== CCDC58, Coiled-coil domain-containing protein 58, Homo sapiens ==

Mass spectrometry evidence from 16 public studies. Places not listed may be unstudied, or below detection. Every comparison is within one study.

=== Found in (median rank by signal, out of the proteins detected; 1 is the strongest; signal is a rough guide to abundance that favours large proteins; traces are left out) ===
- HGEK-16 gingival keratinocytes (Homo sapiens with Aggregatibacter aphrophilus with Aggregatibacter actinomycetemcomitans)	no. 830 of 3300 (1 study)
- HGEK-16 gingival keratinocytes (Homo sapiens with Aggregatibacter actinomycetemcomitans)	no. 850 of 3300 (1 study)
- HGEK-16 gingival keratinocytes (Homo sapiens with Aggregatibacter aphrophilus)	no. 920 of 3300 (1 study)
- HGEK-16 gingival keratinocytes	no. 910 of 3100 (1 study)
- JSQ-3 cells	no. 960 of 3300 (1 study)
- T-ALL cells	no. 1500 of 7500 (1 study)
- SQ20B cells	no. 1000 of 3200 (1 study)
- NALM-6 cells	no. 2200 of 8100 (1 study)
- iPSC-derived microglia	no. 2200 of 6500 (1 study)
- SCC61 cells	no. 1700 of 3300 (1 study)
- GSC456 glioblastoma stem cells	no. 2800 of 7000 (1 study)
- iPSC-derived astrocytes (Homo sapiens with JC polyomavirus)	no. 3200 of 7600 (1 study)
- brain microvascular endothelial cells	no. 3000 of 5100 (2 studies, 2900 to 3000)
- osteoblasts	no. 3500 of 7100 (1 study)
- osteosarcoma cells	no. 3800 of 7100 (1 study)
- kidney tubular epithelial cells	no. 4400 of 9200 (1 study)
- LM2 cells	no. 4400 of 7400 (1 study)
- giant cell tumor of bone cells	no. 4500 of 7000 (1 study)
- bone marrow mesenchymal stem cells	no. 4600 of 7100 (1 study)

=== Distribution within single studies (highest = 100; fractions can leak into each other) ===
- TANOUE cells 100, MN-60 cells 77, 697 cells 76, A3 cells 75, down to COG-LL-394h cells 43

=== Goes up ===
- pancreatic cells differentiated in vitro from human embryonic stem cell line HUES8; day 59 duct-like organoids vs day 13 pancreatic progenitors: 1.5x (n=3)

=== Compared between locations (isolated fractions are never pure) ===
- Homo sapiens CD4+ T cells; membrane/organelle fraction vs cytosol, resting cells: 5.7x higher (n=3)

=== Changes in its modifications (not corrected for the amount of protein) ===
- K114 ubiquitylation (diGly remnant) (C9JQ41): human HAP1 cells; GCN2 knockout vs AAVS1 control, both treated with azacytidine (4 h): 3.5x lower (n=3)